**Arabidopsis thaliana TIR – Toll/interleukin-1 receptor-like protein**

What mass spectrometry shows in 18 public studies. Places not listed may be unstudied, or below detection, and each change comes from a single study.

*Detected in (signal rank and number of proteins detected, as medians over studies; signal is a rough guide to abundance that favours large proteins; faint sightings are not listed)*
shoot | no. 1800 of 5300 (2 studies, 870 to 2800)
leaf | no. 1400 of 3000 (4 studies, 1200 to 1700)
whole plant | no. 1900 of 4600 (3 studies, 1200 to 2800)
rosette | no. 2100 of 3800 (3 studies, 1200 to 3200)

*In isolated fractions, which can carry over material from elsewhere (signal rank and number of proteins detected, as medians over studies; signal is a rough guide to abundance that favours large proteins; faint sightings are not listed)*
chloroplasts | no. 760 of 3700 (1 study)

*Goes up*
leaves of 28-day-old Arabidopsis thaliana plants; pNHP1 line vs wild type: 1.9-fold (n=3)
leaves of 28-day-old Arabidopsis thaliana plants; pNHP2 line vs wild type: 2-fold (n=3)
whole seedlings of Arabidopsis thaliana Col-0 grown 3 days in the dark; 24 h white light vs 0 h (etiolated): 15-fold (n=3)
whole seedlings of Arabidopsis thaliana Col-0 grown 3 days in the dark; 48 h white light vs 0 h (etiolated): 90-fold (n=3)
whole seedlings of Arabidopsis thaliana Col-0 grown 3 days in the dark; 72 h white light vs 0 h (etiolated): 280-fold (n=3)
whole seedlings of Arabidopsis thaliana Col-0 grown 3 days in the dark; 96 h white light vs 0 h (etiolated): 330-fold (n=3)
12-day-old Arabidopsis thaliana seedlings; snap33-1 mutant vs wild type: 2.5-fold (n=3)

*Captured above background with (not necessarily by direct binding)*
anti-GFP pull-downs from three-week-old Arabidopsis thaliana plants; SWP73B-YFP pull-down vs YFP-only control: 2.1-fold (n=6)

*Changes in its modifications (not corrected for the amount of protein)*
K122 ubiquitination (K-ε-GG) (Q9SSN3): 10-day-old Arabidopsis thaliana seedlings; dexamethasone (10 µM, 6 h, VND7 induction) vs mock, in VND7-VP16-GR line: 2.6-fold lower (n=4)